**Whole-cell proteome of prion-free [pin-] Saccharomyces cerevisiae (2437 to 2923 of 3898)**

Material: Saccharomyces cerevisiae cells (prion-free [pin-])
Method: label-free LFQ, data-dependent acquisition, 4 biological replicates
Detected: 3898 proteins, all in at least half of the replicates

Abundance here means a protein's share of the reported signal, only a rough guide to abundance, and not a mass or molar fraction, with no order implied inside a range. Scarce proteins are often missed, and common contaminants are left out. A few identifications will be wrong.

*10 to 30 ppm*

ABZ1
ABZ2
ACE2
ACK1
ADD66
AIM14
AIM3
AIR1
AIR2
ALR1
ALY1
AMS1
ANR2
ANT1
APS1
APS3
ARL3
ARP6
ASM4
AST2
ATG20
ATG21
ATG33
ATG44
ATO3
ATP19
AUR1
AVT1
AVT7
AXL2
BCD1
BER1
BET1
BET4
BIK1
BIM1
BMT6
BNA4
BNI1
BOI1
BOL1
BOL3
BUD2
BUD4
BUL2
BUR6
CAF120
CBF2
CBP2
CCL1
CCW12
CDC25
CDC50
CEM1
CFD1
CIA1
CIN2
COA1
COA3
COA6
COG1
COG5
COG7
COQ3
CPR8
CRG1
CSC1
CST6
CTK1
CTK3
CUE3
CWC22
DAD2
DAS2
DCC1
DCW1
DEG1
DFG5
DFR1
DGK1
DHR2
DIC1
DID4
DIE2
DPP1
DRN1
DUF1
DUN1
EAF5
EBS1
ECM21
ECM31
EFM2
ELF1
ELP4
EMC3
EMP46
ENB1
ERG29
ERJ5
ERP3
ERP5
EXO70
FAP1
FBP26
FIS1
FKH1
FMP40
FOL3
FRQ1
FTH1
FUI1
FZO1
GAB1
GAL11
GCG1
GCN2
GEF1
GEP4
GLE1
GPA2
GPB1
GPI12
GPI13
GPN2
GRX8
GTB1
GTR2
HDA2
HDA3
HEM4
HFI1
HIF1
HIP1
HIR2
HPA3
HPC2
HRD3
HRT1
HSF1
HSL1
HSL7
HSP42
HTL1
HUL5
ICE2
ICP55
IES5
IES6
IGO2
IMG1
IMG2
IML1
IMO32
INA17
INP54
IRC21
IRC25
ITC1
IVY1
IWR1
IZH1
JAC1
JEM1
KCC4
KEI1
KOG1
KSH1
KTI11
KTR7
LAC1
LAG2
LAM6
LCB5
LCL2
LDB19
LDB7
LDH1
LDO45
LEA1
LGE1
LMO1
LRO1
LSM3
LSM8
LYP1
MAD2
MAF1
MDL1
MED1
MED11
MED8
MEH1
MET2
MET8
MHF2
MHR1
MHT1
MIC12
MIC27
MID1
MID2/MTL1
MIX23
MLF3
MMT1
MMT2
MNT3
MOB2
MPC1
MPD1
MRH4
MRP21
MRPL10
MRPL37
MRPL38
MRPL4
MRPL6
MRPL8
MRPS18
MRPS28
MRPS35
MSC3
MSI1
MSL5
MSO1
MSS4
MSW1
MTF1
MTQ2
MUD2
MUM2
NAF1
NAM2
NAR1
NAT2
NAT3
NBP2
NGG1
NHP10
NIS1
NMA2
NPP1
NQM1
NSI1
NTA1
OM45
OMA1
OPI1
OPI10
OPI3
ORC1
ORC3
ORM1
ORT1
OST2
OSW7
PAH1
PAN2
PAN3
PBN1
PCL6
PDC2
PDE2
PDP3
PDR1
PER33
PET122
PET191
PEX1
PGA1
PHA2
PHO23
PHO5
PHS1
PIB2
PIF1
PIR1
PLB2
POC4
POP1
PPA2
PPH21
PPM2
PPN2
PRI2
PRM5
PRP11
PRP2
PRP39
PRR1
PSK2
PSY4
PTP1
PTP3
PXP2
QCR8
RAD51
RAF1
RAM1
RAX2
RCF1
RER2
RGC1
RIC1
RIF1
RIM2
RKM3
RLF2
RMD1
RNA15
RNH202
ROM2
ROY1
RPC11
RPC31
RPN14
RQT4
RRT14
RRT2
RSC30
RSM10
RSM27
RSM7
RTC5
RTR1
RXT2
SAC7
SAN1
SAP1
SAP30
SBE22
SBH1
SCC4
SCP1
SCY1
SDC1
SDH5
SDH7
SEG2
SET5
SGM1
SIP5
SIR2
SIR3
SIW14
SKG1
SKI7
SKY1
SLF1
SLM4
SMC2
SNF12
SOK2
SOL4
SPC19
SPC42
SPE1
SPE4
SRB7
SSL1
SSL2
SSU72
STE13
STE7
STF1
STF2
STP22
STR2
SUA5
SUC2
SUS1
SWI1
SYG1
TAF1
TAF11
TAF4
TAF9
TAH11
TCO89
TDA2
TFA1
TFB3
TFC4
TFC6
TGL3
TGL4
THI20
THI6
THP2
TLG2
TMA17
TMA23
TOA1
TOA2
TOR1
TOR2
TOS4
TOS7
TPO1
TPO5
TRS130
TRS23
TRS33
TSA2
TSR3
TUB4
TVP23
TY1B-LR3
UBC5
UBP13
UBP8
UBX5
UIP3
UPF3
URK1
USA1
UTR1
VHT1
VID22
VPH2
VPS28
VPS3
VPS54
VPS60
VPS62
VPS68
VPS75
VSB1
VTS1
WHI4
WTM2
XDJ1
YAK1
YAP1801
YAP1802
YBP2
YBR220C
YBR238C
YCG1
YCR043C
YCR061W
YDR239C
YEL043W
YER010C
YER034W
YFH7
YFR018C
YGL114W
YGL140C
YGL159W
YGR017W
YGR250C
YGR283C
YHR097C
YHR138C
YIF1
YIP1
YIP5
YKL023W
YLR173W
YLR345W
YLR361C-A
YLR407W
YML082W
YMR124W
YMR160W
YMR209C
YNL011C
YNL115C
YNL193W
YNL320W
YNR040W
YOR111W
YOR238W
YOR304C-A
YOS1
YPI1
YPK2
YPK3
YPK9
YPQ1
YPT10
YRF1-3/YRF1-7/YRF1-6/…
YSC83
YSC84
YSP2
YVC1